== Protein abundance in Bacillus cereus ATCC 14579 whole-cell lysate (1 to 277 of 1387) ==

Lysates of cultured Bacillus cereus ATCC 14579 were either kept in their native state or fully unfolded in guanidinium chloride and then diluted to allow refolding. These are the trypsin-only control digests from a limited proteolysis experiment, in which full tryptic digestion gives protein amounts independent of structure. Limited proteolysis itself probes folding by briefly exposing proteins to a nonspecific protease that cuts only at accessible sites.

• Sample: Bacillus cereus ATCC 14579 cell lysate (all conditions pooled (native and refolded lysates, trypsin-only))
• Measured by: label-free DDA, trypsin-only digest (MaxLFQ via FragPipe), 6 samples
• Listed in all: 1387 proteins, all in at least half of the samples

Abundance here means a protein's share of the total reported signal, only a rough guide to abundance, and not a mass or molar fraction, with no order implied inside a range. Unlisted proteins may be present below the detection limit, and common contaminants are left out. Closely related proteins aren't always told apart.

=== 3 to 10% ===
• BC_3539 (Cold shock protein)
• tuf (Elongation factor Tu)

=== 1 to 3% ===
• BC_1657 (Flagellin)
• cspA (Major cold shock protein CspA)
• cspD (Cold shock-like protein CspD)
• ndk (Nucleoside diphosphate kinase)
• rplL (Large ribosomal subunit protein bL12)
• rpsF (Small ribosomal subunit protein bS6)
• sucD (Succinate--CoA ligase)
• tsf (Elongation factor Ts)

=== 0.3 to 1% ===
• acpP (Acyl carrier protein)
• BC_0377 (Alkyl hydroperoxide reductase C)
• BC_0592 (Alanine dehydrogenase)
• BC_0880 (UPF0342 protein BC_0880)
• BC_1491 (Glutamate dehydrogenase)
• BC_1510 (DNA-binding protein HU)
• BC_1603 (Cold shock protein)
• BC_1658 (Flagellin)
• BC_1659 (Flagellin)
• BC_3682 (Transketolase)
• BC_3728 (DNA-binding protein HU)
• BC_3970 (Dihydrolipoyl dehydrogenase)
• BC_4024 (Phosphohydrolase (MutT/nudix family protein))
• BC_4049 (Phosphocarrier protein HPr)
• BC_4061 (Peptidyl-prolyl cis-trans isomerase)
• BC_4521 (Thioredoxin)
• BC_4983 (ABC transporter ATP-binding protein)
• BC_5140 (Glyceraldehyde-3-phosphate dehydrogenase)
• BC_5335 (Fructose-bisphosphate aldolase)
• cspE (Cold shock-like protein CspE)
• dapH (2,3,4,5-tetrahydropyridine-2,6-dicarboxylate N-acetyltransferase)
• dnaK (Chaperone protein DnaK)
• eno (Enolase)
• frr (Ribosome-recycling factor)
• fusA (Elongation factor G)
• greA (Transcription elongation factor GreA)
• groEL (Chaperonin GroEL)
• groES (Co-chaperonin GroES)
• infA (Translation initiation factor IF-1)
• ldh (Leucine dehydrogenase)
• pckA (Phosphoenolpyruvate carboxykinase (ATP))
• pdxS (Pyridoxal 5'-phosphate synthase subunit PdxS)
• purA (Adenylosuccinate synthetase)
• rocA (1-pyrroline-5-carboxylate dehydrogenase)
• rplA (Large ribosomal subunit protein uL1)
• rplD (Large ribosomal subunit protein uL4)
• rplE (Large ribosomal subunit protein uL5)
• rplF (Large ribosomal subunit protein uL6)
• rplK1 (Large ribosomal subunit protein uL11A)
• rplM (Large ribosomal subunit protein uL13)
• rplN (Large ribosomal subunit protein uL14)
• rplO (Large ribosomal subunit protein uL15)
• rplQ (Large ribosomal subunit protein bL17)
• rplV (Large ribosomal subunit protein uL22)
• rplW (Large ribosomal subunit protein uL23)
• rplX (Large ribosomal subunit protein uL24)
• rpmA (Large ribosomal subunit protein bL27)
• rpmC (Large ribosomal subunit protein uL29)
• rpmD (Large ribosomal subunit protein uL30)
• rpmJ (Large ribosomal subunit protein bL36)
• rpoE (Probable DNA-directed RNA polymerase subunit delta)
• rpsC (Small ribosomal subunit protein uS3)
• rpsD (Small ribosomal subunit protein uS4)
• rpsE (Small ribosomal subunit protein uS5)
• rpsG (Small ribosomal subunit protein uS7)
• rpsH (Small ribosomal subunit protein uS8)
• rpsI (Small ribosomal subunit protein uS9)
• rpsJ (Small ribosomal subunit protein uS10)
• rpsK (Small ribosomal subunit protein uS11)
• rpsL (Small ribosomal subunit protein uS12)
• rpsO (Small ribosomal subunit protein uS15)
• rpsP (Small ribosomal subunit protein bS16)
• rpsQ (Small ribosomal subunit protein uS17)
• rpsS (Small ribosomal subunit protein uS19)
• rpsT (Small ribosomal subunit protein bS20)
• rpsZ (Small ribosomal subunit protein uS14)
• smc (Chromosome partition protein Smc)
• sodA1 (Superoxide dismutase [Mn] 1)
• sucC (Succinate--CoA ligase [ADP-forming] subunit beta)
• tig (Trigger factor)
• tpiA (Triosephosphate isomerase)
• tpx (Thiol peroxidase)

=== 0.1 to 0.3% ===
• ackA (Acetate kinase)
• adk (Adenylate kinase)
• atpD (ATP synthase subunit beta)
• BC_0042 (Transcription state regulatory protein abrB)
• BC_0071 (Hypoxanthine phosphoribosyltransferase)
• BC_0443 (Tellurium resistance protein terD)
• BC_0444 (Tellurium resistance protein terD)
• BC_0465 (Group-specific protein)
• BC_0539 (Probable transcriptional regulatory protein BC_0539)
• BC_0621 (Putative pyridoxal phosphate-dependent acyltransferase)
• BC_0632 (Trehalose-6-phosphate hydrolase)
• BC_0751 (Phosphomethylpyrimidine kinase)
• BC_0918 (ESAT-6-like protein)
• BC_1174 (3-oxoacyl-[acyl-carrier-protein] synthase 2)
• BC_1251 (Dihydrolipoyllysine-residue succinyltransferase component of 2-oxoglutarate dehydrogenase complex)
• BC_1483 (Ferredoxin)
• BC_1627 (Chemotaxis protein cheY)
• BC_1740 (Aspartate ammonia-lyase)
• BC_2879 (Group-specific protein)
• BC_3616 (Aconitate hydratase)
• BC_3849 (3-oxoacyl-[acyl-carrier-protein] reductase)
• BC_3896 (Cell division protein DIVIVA)
• BC_3971 (Dihydrolipoamide acetyltransferase component of pyruvate dehydrogenase complex)
• BC_3972 (Pyruvate dehydrogenase E1 component beta subunit)
• BC_3986 (Hypothetical Cytosolic Protein)
• BC_4085 (Pyrimidine-nucleoside phosphorylase)
• BC_4086 (purine-nucleoside phosphorylase)
• BC_4158 (2-oxoisovalerate dehydrogenase beta subunit)
• BC_4159 (2-oxoisovalerate dehydrogenase subunit alpha)
• BC_4163 (Phosphate butyryltransferase)
• BC_4182 (Hypothetical Cytosolic Protein)
• BC_4184 (Biotin carboxyl carrier protein of acetyl-CoA carboxylase)
• BC_4583 (Glyceraldehyde-3-phosphate dehydrogenase)
• BC_4593 (Isocitrate dehydrogenase)
• BC_4599 (Pyruvate kinase)
• BC_4604 (NAD-dependent malic enzyme)
• BC_4623 (Alanine dehydrogenase)
• BC_4689 (tRNA binding domain protein)
• BC_4801 (Phage shock protein A)
• BC_4900 (S1-type RNA-binding domain)
• BC_4952 (NifU protein)
• BC_4979 (ABC transporter-associated protein)
• BC_4982 (ABC transporter-associated protein)
• BC_5060 (DUF1641 domain-containing protein)
• BC_5061 (NADH dehydrogenase)
• BC_5333 (Fructose-1,6-bisphosphatase)
• BC_5387 (phosphate acetyltransferase)
• bipA (50S ribosomal subunit assembly factor BipA)
• buk (Probable butyrate kinase)
• codY (Global transcriptional regulator CodY)
• crr (PTS system glucose-specific EIIA component)
• deoB (Phosphopentomutase)
• fabI (Enoyl-[acyl-carrier-protein] reductase [NADH] FabI)
• folE (GTP cyclohydrolase 1)
• ftsZ (Cell division protein FtsZ)
• gatC (Aspartyl/glutamyl-tRNA(Asn/Gln) amidotransferase subunit C)
• gcvH (Glycine cleavage system H protein)
• gcvPB (Probable glycine dehydrogenase (decarboxylating) subunit 2)
• gcvT (Aminomethyltransferase)
• glmM (Phosphoglucosamine mutase)
• glmS (Glutamine--fructose-6-phosphate aminotransferase [isomerizing])
• glmU (Bifunctional protein GlmU)
• glpK (Glycerol kinase)
• gltX (Glutamate--tRNA ligase)
• grpE (Protein GrpE)
• guaA (GMP synthase [glutamine-hydrolyzing])
• infB (Translation initiation factor IF-2)
• infC (Translation initiation factor IF-3)
• mcsB (Protein-arginine kinase)
• metK (S-adenosylmethionine synthase)
• pdhA (Pyruvate dehydrogenase E1 component subunit alpha)
• ppaC (Probable manganese-dependent inorganic pyrophosphatase)
• prfA (Peptide chain release factor 1)
• prs (Ribose-phosphate pyrophosphokinase)
• pyrG (CTP synthase)
• rocD (Ornithine aminotransferase)
• rplB (Large ribosomal subunit protein uL2)
• rplC (Large ribosomal subunit protein uL3)
• rplJ (Large ribosomal subunit protein uL10)
• rplR (Large ribosomal subunit protein uL18)
• rplT (Large ribosomal subunit protein bL20)
• rplU (Large ribosomal subunit protein bL21)
• rpmE2 (Large ribosomal subunit protein bL31B)
• rpmI (Large ribosomal subunit protein bL35)
• rpoA (DNA-directed RNA polymerase subunit alpha)
• rpoB (DNA-directed RNA polymerase subunit beta)
• rpoC (DNA-directed RNA polymerase subunit beta')
• rpoY (DNA-directed RNA polymerase subunit epsilon)
• rpsB (Small ribosomal subunit protein uS2)
• rpsM (Small ribosomal subunit protein uS13)
• speE1 (Polyamine aminopropyltransferase 1)
• spoVG (Putative septation protein SpoVG)

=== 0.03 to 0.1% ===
• accA (Acetyl-coenzyme A carboxylase carboxyl transferase subunit alpha)
• alaS (Alanine--tRNA ligase)
• apt (Adenine phosphoribosyltransferase)
• asd (Aspartate-semialdehyde dehydrogenase)
• asnS (Asparagine--tRNA ligase)
• atpA (ATP synthase subunit alpha)
• BC_0019 (Hypothetical Cytosolic Protein)
• BC_0185 (Arginase)
• BC_0424 (IG hypothetical 16092)
• BC_0451 (DUF4075 domain-containing protein)
• BC_0457 (Tetratricopeptide repeat family protein)
• BC_0466 (Fumarate hydratase class I)
• BC_0518 (Peroxide operon regulator)
• BC_0611 (Aspartate ammonia-lyase)
• BC_0622 (L-threonine 3-dehydrogenase)
• BC_0709 (Ferrous iron transport protein A)
• BC_1012 (UPF0145 protein BC_1012)
• BC_1159 (Nucleotide-binding protein BC_1159)
• BC_1225 (Putative phosphoesterase BC_1225)
• BC_1460 (DUF3924 domain-containing protein)
• BC_1498 (SSU ribosomal protein S1P)
• BC_1546 (Aminotransferase)
• BC_1558 (YppF-like protein)
• BC_1953 (Enterotoxin)
• BC_2077 (ESAT-6-like protein)
• BC_2262 (Thioredoxin)
• BC_2357 (Cold shock protein)
• BC_2887 (Hypothetical Cytosolic Protein)
• BC_2933 (ABC transporter ATP-binding protein)
• BC_3599 (Succinyl-CoA synthetase, alpha subunit-related enzymes)
• BC_3605 (Hypothetical Cytosolic Protein)
• BC_3731 (COP associated protein)
• BC_3773 (Pyruvate synthase subunit porB)
• BC_3798 (Aspartokinase)
• BC_3854 (Predicted kinase related to hydroxyacetone kinase)
• BC_3947 (Pyruvate carboxylase)
• BC_3949 (UPF0358 protein BC_3949)
• BC_4045 (NAD(P)H nitroreductase)
• BC_4048 (Phosphoenolpyruvate-protein phosphotransferase)
• BC_4135 (L-serine dehydratase)
• BC_4143 (Peptidase T)
• BC_4157 (Dihydrolipoamide acetyltransferase component of pyruvate dehydrogenase complex)
• BC_4330 (Hypothetical RNA binding protein)
• BC_4382 (UPF0297 protein BC_4382)
• BC_4517 (succinate dehydrogenase)
• BC_4594 (Citrate synthase)
• BC_4678 (Aminopeptidase)
• BC_4691 (Thioredoxin)
• BC_4728 (Molybdopterin biosynthesis MoeB protein)
• BC_4812 (Cell surface protein)
• BC_5008 (Hypothetical Cytosolic Protein)
• BC_5159 (Thioredoxin reductase)
• BC_5201 (UDP-N-acetylglucosamine 2-epimerase)
• BC_5318 (Ribose 5-phosphate isomerase)
• chdC (Coproheme decarboxylase)
• clpP2 (ATP-dependent Clp protease proteolytic subunit 2)
• clpX (ATP-dependent Clp protease ATP-binding subunit ClpX)
• deoC (Deoxyribose-phosphate aldolase)
• fhs (Formate--tetrahydrofolate ligase)
• folD (Bifunctional protein FolD)
• gatA (Glutamyl-tRNA(Gln) amidotransferase subunit A)
• gatB (Aspartyl/glutamyl-tRNA(Asn/Gln) amidotransferase subunit B)
• gcvPA (Probable glycine dehydrogenase (decarboxylating) subunit 1)
• glyA (Serine hydroxymethyltransferase)
• gpmI (2,3-bisphosphoglycerate-independent phosphoglycerate mutase)
• guaB (Inosine-5'-monophosphate dehydrogenase)
• hisC2 (Histidinol-phosphate aminotransferase 2)
• hisS-2 (Histidine--tRNA ligase 2)
• hpf (Ribosome hibernation promoting factor)
• leuS (Leucine--tRNA ligase)
• lipA (Lipoyl synthase)
• lysS (Lysine--tRNA ligase)
• mdh (Malate dehydrogenase)
• menB (1,4-dihydroxy-2-naphthoyl-CoA synthase)
• mreB (Cell shape-determining protein MreB)
• msrA (Peptide methionine sulfoxide reductase MsrA)
• mtnN (5'-methylthioadenosine/S-adenosylhomocysteine nucleosidase)
• murA1 (UDP-N-acetylglucosamine 1-carboxyvinyltransferase 1)
• nusA (Transcription termination/antitermination protein NusA)
• nusG (Transcription termination/antitermination protein NusG)
• odhA (2-oxoglutarate dehydrogenase E1 component)
• pepA (Probable cytosol aminopeptidase)
• pgi (Glucose-6-phosphate isomerase)
• pnp (Polyribonucleotide nucleotidyltransferase)
• prfB (Peptide chain release factor 2)
• purF (Amidophosphoribosyltransferase)
• queA (S-adenosylmethionine:tRNA ribosyltransferase-isomerase)
• ribBA (Riboflavin biosynthesis protein RibBA)
• rplK2 (Large ribosomal subunit protein uL11B/uL11C)
• rplP (Large ribosomal subunit protein uL16)
• rplS (Large ribosomal subunit protein bL19)
• rpmF (Large ribosomal subunit protein bL32)
• rpoZ (DNA-directed RNA polymerase subunit omega)
• rpsR (Small ribosomal subunit protein bS18)
• rpsU (30S ribosomal protein S21)
• serS (Serine--tRNA ligase)
• speH1 (S-adenosylmethionine decarboxylase proenzyme 1)
• tal1 (Probable transaldolase 1)
• thrS (Threonine--tRNA ligase)
• tyrS1 (Tyrosine--tRNA ligase 1)
• upp (Uracil phosphoribosyltransferase)
• valS (Valine--tRNA ligase)
• ychF (Ribosome-binding ATPase YchF)

Values are shares of total protein intensity, not absolute amounts, and the six samples appear to be native and refolded portions of three biological replicate lysates. Several small cold shock proteins, including CspD and CspA, rank among the most abundant, alongside elongation factors Tu, Ts and G and many ribosomal proteins. Three flagellin paralogs are prominent, consistent with motile cells. Glycolytic enzymes such as fructose-bisphosphate aldolase, glyceraldehyde-3-phosphate dehydrogenase and enolase, and the chaperones DnaK, GroEL and GroES, are also high.